Human dermal interstitial fluid from the forearm, collected by microneedle device (rows 1–238 of 477)

A hollow microneedle array with applied pressure drew dermal interstitial fluid from the forearms of healthy adult volunteers in 5 minutes. The fluid was diluted on the device and centrifuged briefly. Only the supernatant was kept, to reduce red blood cell contamination. Interstitial fluid bathes the cells of the dermis and is largely a filtrate of plasma.

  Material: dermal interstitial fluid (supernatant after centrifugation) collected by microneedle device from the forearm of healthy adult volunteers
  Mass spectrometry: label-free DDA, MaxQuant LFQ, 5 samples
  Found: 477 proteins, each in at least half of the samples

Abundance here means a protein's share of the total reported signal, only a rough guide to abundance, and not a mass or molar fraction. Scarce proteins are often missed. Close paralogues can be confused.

1. ALB – Albumin	38%
2. P0DOX7 – Immunoglobulin kappa light chain	4.6%
3. P0DOX5 – Immunoglobulin gamma-1 heavy chain	4%
4. APOA1 – Apolipoprotein A-I	3.9%
5. TF – Serotransferrin	3.6%
6. IGHG2 – Immunoglobulin heavy constant gamma 2	3%
7. IGLC2 – Immunoglobulin lambda constant 2	2.9%
8. IGKC – Immunoglobulin kappa constant	2.6%
9. HPX – Hemopexin	2.6%
10. SERPINA1 – Alpha-1-antitrypsin	2.5%
11. IGHG3 – Immunoglobulin heavy constant gamma 3	2%
12. IGHA1 – Immunoglobulin heavy constant alpha 1	1.6%
13. A2M – Alpha-2-macroglobulin	1.5%
14. ORM1 – Alpha-1-acid glycoprotein 1	1.4%
15. C3 – Complement C3	0.96%
16. GC – Vitamin D-binding protein	0.87%
17. HP – Haptoglobin	0.82%
18. ORM2 – Alpha-1-acid glycoprotein 2	0.73%
19. IGHG4 – Immunoglobulin heavy constant gamma 4	0.59%
20. IGHM – Immunoglobulin heavy constant mu	0.48%
21. AHSG – Alpha-2-HS-glycoprotein	0.47%
22. A1BG – Alpha-1B-glycoprotein	0.43%
23. APOH – Beta-2-glycoprotein 1	0.4%
24. SERPING1 – Plasma protease C1 inhibitor	0.38%
25. APOD – Apolipoprotein D	0.38%
26. P0DOX2 – Immunoglobulin alpha-2 heavy chain	0.33%
27. CP – Ceruloplasmin	0.31%
28. SERPINA3 – Alpha-1-antichymotrypsin	0.3%
29. AMBP – Protein AMBP	0.29%
30. GSN – Gelsolin	0.29%
31. KNG1 – Kininogen-1	0.28%
32. PLG – Plasminogen	0.26%
33. CFH – Complement factor H	0.26%
34. APOA2 – Apolipoprotein A-II	0.25%
35. SERPINC1 – Antithrombin-III	0.24%
36. APOA4 – Apolipoprotein A-IV	0.24%
37. ACTB – Actin, cytoplasmic 1	0.23%
38. AZGP1 – Zinc-alpha-2-glycoprotein	0.21%
39. C4B – Complement C4-B	0.2%
40. ITIH2 – Inter-alpha-trypsin inhibitor heavy chain H2	0.2%
41. APOC3 – Apolipoprotein C-III	0.18%
42. IGKV3-20 – Immunoglobulin kappa variable 3-20	0.18%
43. F2 – Prothrombin	0.17%
44. ITIH4 – Inter-alpha-trypsin inhibitor heavy chain H4	0.16%
45. IGLL5/IGLC1 – Immunoglobulin lambda-1 light chain	0.16%
46. CFB – Complement factor B	0.15%
47. VTN – Vitronectin	0.15%
48. AGT – Angiotensinogen	0.15%
49. TTR – Transthyretin	0.15%
50. IGHV3-7/IGHV3-48/IGHV3-11/… – Immunoglobulin heavy variable 3-7	0.14%
51. IGLV3-21 – Immunoglobulin lambda variable 3-21	0.13%
52. IGLV1-47 – Immunoglobulin lambda variable 1-47	0.13%
53. CLU – Clusterin	0.12%
54. C4BPA – C4b-binding protein alpha chain	0.12%
55. CA1 – Carbonic anhydrase 1	0.11%
56. HRG – Histidine-rich glycoprotein	0.11%
57. ITIH1 – Inter-alpha-trypsin inhibitor heavy chain H1	0.11%
58. IGKV3-11/IGKV3D-11 – Immunoglobulin kappa variable 3-11	0.11%
59. C4A – Complement C4-A	0.11%
60. HBD – Hemoglobin subunit delta	0.11%
61. RBP4 – Retinol-binding protein 4	0.1%
62. FN1 – Fibronectin	0.096%
63. PON1 – Serum paraoxonase/arylesterase 1	0.087%
64. SERPINF1 – Pigment epithelium-derived factor	0.086%
65. SERPINF2 – Alpha-2-antiplasmin	0.085%
66. APOB – Apolipoprotein B-100	0.084%
67. LRG1 – Leucine-rich alpha-2-glycoprotein	0.083%
68. C9 – Complement component C9	0.083%
69. IGKV3-15 – Immunoglobulin kappa variable 3-15	0.08%
70. CFD – Complement factor D	0.078%
71. LGALS7 – Galectin-7	0.075%
72. IGKV2D-28/IGKV2-28/IGKV2D-40/… – Immunoglobulin kappa variable 2D-28	0.075%
73. AFM – Afamin	0.071%
74. GAPDH – Glyceraldehyde-3-phosphate dehydrogenase	0.07%
75. EEF1A1/EEF1A1P5/EEF1A2 – Elongation factor 1-alpha 1	0.064%
76. IGKV1-33/IGKV1D-33 – Immunoglobulin kappa variable 1-33	0.06%
77. APOE – Apolipoprotein E	0.057%
78. SAA4 – Serum amyloid A-4 protein	0.055%
79. JCHAIN – Immunoglobulin J chain	0.054%
80. LUM – Lumican	0.052%
81. PGK1 – Phosphoglycerate kinase 1	0.048%
82. C5 – Complement C5	0.048%
83. CLEC3B – Tetranectin	0.048%
84. SERPINA6 – Corticosteroid-binding globulin	0.047%
85. PEBP1 – Phosphatidylethanolamine-binding protein 1	0.047%
86. PGLYRP2 – N-acetylmuramoyl-L-alanine amidase	0.046%
87. IGHV3-43D/IGHV3-9 – Immunoglobulin heavy variable 3-43D	0.045%
88. IGKV4-1 – Immunoglobulin kappa variable 4-1	0.043%
89. PRDX2 – Peroxiredoxin-2	0.042%
90. GSTP1 – Glutathione S-transferase P	0.042%
91. IGHV6-1 – Immunoglobulin heavy variable 6-1	0.04%
92. CFI – Complement factor I	0.04%
93. C1QC – Complement C1q subcomponent subunit C	0.04%
94. TMSB4X – Thymosin beta-4	0.04%
95. ENO1 – Alpha-enolase	0.039%
96. CD5L – CD5 antigen-like	0.039%
97. C6 – Complement component C6	0.039%
98. IGKV1-5 – Immunoglobulin kappa variable 1-5	0.038%
99. PPIA – Peptidyl-prolyl cis-trans isomerase A	0.037%
100. IGKV2-24/IGKV2D-24 – Immunoglobulin kappa variable 2-24	0.037%
101. SOD1 – Superoxide dismutase [Cu-Zn]	0.036%
102. C1QB – Complement C1q subcomponent subunit B	0.036%
103. TPI1 – Triosephosphate isomerase	0.036%
104. IGHV3-72 – Immunoglobulin heavy variable 3-72	0.034%
105. HPR – Haptoglobin-related protein	0.034%
106. C1R – Complement C1r subcomponent	0.033%
107. IGKV1-8/IGKV1-9 – Immunoglobulin kappa variable 1-8	0.033%
108. APOL1 – Apolipoprotein L1	0.032%
109. PKM – Pyruvate kinase PKM	0.032%
110. CALM3/CALM2/CALM1 – Calmodulin-3	0.03%
111. IGHV3-74 – Immunoglobulin heavy variable 3-74	0.028%
112. IGHV3-15 – Immunoglobulin heavy variable 3-15	0.027%
113. SERPINA4 – Kallistatin	0.027%
114. IGKV1-17 – Immunoglobulin kappa variable 1-17	0.026%
115. C8G – Complement component C8 gamma chain	0.026%
116. IGHV5-51/IGHV5-10-1 – Immunoglobulin heavy variable 5-51	0.026%
117. PFN1 – Profilin-1	0.026%
118. PRDX1 – Peroxiredoxin-1	0.025%
119. SERPIND1 – Heparin cofactor 2	0.025%
120. IGLV1-51 – Immunoglobulin lambda variable 1-51	0.025%
121. H4C1 – Histone H4	0.025%
122. C2 – Complement C2	0.024%
123. IGHV3-30/IGHV3-30-5/IGHV3-23 – Immunoglobulin heavy variable 3-30	0.024%
124. CFL1 – Cofilin-1	0.024%
125. C7 – Complement component C7	0.023%
126. FBLN1 – Fibulin-1	0.023%
127. B2M – Beta-2-microglobulin	0.023%
128. YWHAZ – 14-3-3 protein zeta/delta	0.022%
129. SERPINA7 – Thyroxine-binding globulin	0.022%
130. C1S – Complement C1s subcomponent	0.022%
131. C8B – Complement component C8 beta chain	0.022%
132. H2BC13/H2BC14/H2BC15/… – Histone H2B type 1-L	0.021%
133. CA2 – Carbonic anhydrase 2	0.021%
134. IGHV3-64D – Immunoglobulin heavy variable 3-64D	0.02%
135. F12 – Coagulation factor XII	0.02%
136. CFHR1 – Complement factor H-related protein 1	0.02%
137. TUBA1B – Tubulin alpha-1B chain	0.019%
138. LGALS1 – Galectin-1	0.019%
139. APOM – Apolipoprotein M	0.019%
140. ALDOA – Fructose-bisphosphate aldolase A	0.019%
141. IGKV1D-12/IGKV1-12 – Immunoglobulin kappa variable 1D-12	0.019%
142. IGFALS – Insulin-like growth factor-binding protein complex acid labile subunit	0.018%
143. CPN2 – Carboxypeptidase N subunit 2	0.018%
144. KLKB1 – Plasma kallikrein	0.018%
145. LDHA – L-lactate dehydrogenase A chain	0.018%
146. CASP14 – Caspase-14	0.017%
147. C8A – Complement component C8 alpha chain	0.017%
148. PTGDS – Prostaglandin-H2 D-isomerase	0.017%
149. RNASE1 – Ribonuclease pancreatic	0.017%
150. ECM1 – Extracellular matrix protein 1	0.017%
151. APOC1 – Apolipoprotein C-I	0.015%
152. VIM – Vimentin	0.015%
153. PROS1 – Vitamin K-dependent protein S	0.015%
154. GPX3 – Glutathione peroxidase 3	0.015%
155. TXN – Thioredoxin	0.015%
156. TUBB4B/TUBB4A – Tubulin beta-4B chain	0.014%
157. IGHV1-18 – Immunoglobulin heavy variable 1-18	0.014%
158. CAT – Catalase	0.014%
159. BLVRB – Flavin reductase (NADPH)	0.014%
160. APOC2 – Apolipoprotein C-II	0.014%
161. IGHV3-49 – Immunoglobulin heavy variable 3-49	0.013%
162. CRIP1 – Cysteine-rich protein 1	0.013%
163. SFN – 14-3-3 protein sigma	0.013%
164. HSP90AA1 – Heat shock protein HSP 90-alpha	0.013%
165. PGAM1 – Phosphoglycerate mutase 1	0.013%
166. ADH1B/ADH1A – All-trans-retinol dehydrogenase [NAD(+)] ADH1B	0.013%
167. MIF – Macrophage migration inhibitory factor	0.013%
168. ATRN – Attractin	0.013%
169. P0DOX6 – Immunoglobulin mu heavy chain	0.013%
170. IGKV1-16 – Immunoglobulin kappa variable 1-16	0.012%
171. CST3 – Cystatin-C	0.012%
172. HSPA1B/HSPA1A – Heat shock 70 kDa protein 1B	0.012%
173. S100A4 – Protein S100-A4	0.012%
174. FABP5 – Fatty acid-binding protein 5	0.011%
175. CSTB – Cystatin-B	0.011%
176. YWHAE – 14-3-3 protein epsilon	0.011%
177. H2AC14/H2AC12/H2AJ/… – Histone H2A type 1-J	0.011%
178. AKT3/AKT1 – RAC-gamma serine/threonine-protein kinase	0.011%
179. RNH1 – Ribonuclease inhibitor	0.011%
180. IGHV4-34/IGHV4-59/IGHV4-38-2/… – Immunoglobulin heavy variable 4-34	0.011%
181. CD44 – CD44 antigen	0.01%
182. ACTC1/ACTA1 – Actin, alpha cardiac muscle 1	0.01%
183. PRDX6 – Peroxiredoxin-6	0.01%
184. IGFBP6 – Insulin-like growth factor-binding protein 6	0.0099%
185. F13A1 – Coagulation factor XIII A chain	0.0099%
186. F13B – Coagulation factor XIII B chain	0.0098%
187. PI16 – Peptidase inhibitor 16	0.0097%
188. IGHV1-69/IGHV1-69D – Immunoglobulin heavy variable 1-69	0.0096%
189. FLG – Filaggrin	0.0095%
190. IGKV1D-39/IGKV1-39 – Immunoglobulin kappa variable 1D-39	0.0093%
191. HSPB1 – Heat shock protein beta-1	0.0092%
192. ITIH3 – Inter-alpha-trypsin inhibitor heavy chain H3	0.009%
193. IGLV8-61 – Immunoglobulin lambda variable 8-61	0.0089%
194. MDH1 – Malate dehydrogenase, cytoplasmic	0.0088%
195. DCHS2 – Protocadherin-23	0.0087%
196. SERPINB5 – Serpin B5	0.0087%
197. COL1A1 – Collagen alpha-1(I) chain	0.0087%
198. LCP1 – Plastin-2	0.0085%
199. IGKV1-27 – Immunoglobulin kappa variable 1-27	0.0085%
200. FGG – Fibrinogen gamma chain	0.0084%
201. ACTG2/ACTA2 – Actin, gamma-enteric smooth muscle	0.0083%
202. HGFAC – Hepatocyte growth factor activator serine protease	0.0082%
203. C4BPB – C4b-binding protein beta chain	0.0081%
204. IGLV2-11 – Immunoglobulin lambda variable 2-11	0.0079%
205. ARHGDIA – Rho GDP-dissociation inhibitor 1	0.0079%
206. IGHV1-8 – Immunoglobulin heavy variable 1-8	0.0078%
207. IGLV2-18 – Immunoglobulin lambda variable 2-18	0.0078%
208. MSN – Moesin	0.0078%
209. KRT1 – Keratin, type II cytoskeletal 1	0.0078%
210. IGFBP3 – Insulin-like growth factor-binding protein 3	0.0077%
211. CBR1 – Carbonyl reductase [NADPH] 1	0.0077%
212. HABP2 – Factor VII-activating protease	0.0077%
213. CPB2 – Carboxypeptidase B2	0.0075%
214. RAN – GTP-binding nuclear protein Ran	0.0075%
215. DSC1 – Desmocollin-1	0.0074%
216. AKR1A1 – Aldo-keto reductase family 1 member A1	0.0072%
217. FETUB – Fetuin-B	0.0072%
218. CPN1 – Carboxypeptidase N catalytic chain	0.0072%
219. HSPA6/HSPA7 – Heat shock 70 kDa protein 6	0.0071%
220. CLIC1 – Chloride intracellular channel protein 1	0.0071%
221. CALML5 – Calmodulin-like protein 5	0.0071%
222. MMP2 – 72 kDa type IV collagenase	0.007%
223. PTPN11 – Tyrosine-protein phosphatase non-receptor type 11	0.0069%
224. IGLV6-57 – Immunoglobulin lambda variable 6-57	0.0067%
225. C1QA – Complement C1q subcomponent subunit A	0.0067%
226. LYZ – Lysozyme C	0.0067%
227. CSTA – Cystatin-A	0.0066%
228. SBSN – Suprabasin	0.0063%
229. TALDO1 – Transaldolase	0.0063%
230. GPLD1 – Phosphatidylinositol-glycan-specific phospholipase D	0.0063%
231. UBA52/RPS27A/UBB/… – Ubiquitin-ribosomal protein eL40 fusion protein	0.0063%
232. ADH5 – Alcohol dehydrogenase class-3	0.0063%
233. TPPP3 – Tubulin polymerization-promoting protein family member 3	0.0061%
234. TPM4/TPM2 – Tropomyosin alpha-4 chain	0.006%
235. IGLV3-25 – Immunoglobulin lambda variable 3-25	0.006%
236. EFEMP1 – EGF-containing fibulin-like extracellular matrix protein 1	0.0059%
237. SELENOP – Selenoprotein P	0.0059%
238. IGLV1-40 – Immunoglobulin lambda variable 1-40	0.0059%

Albumin makes up the largest share, followed by immunoglobulins, transferrin, hemopexin and alpha-1-antitrypsin, so the fluid is dominated by plasma-derived proteins.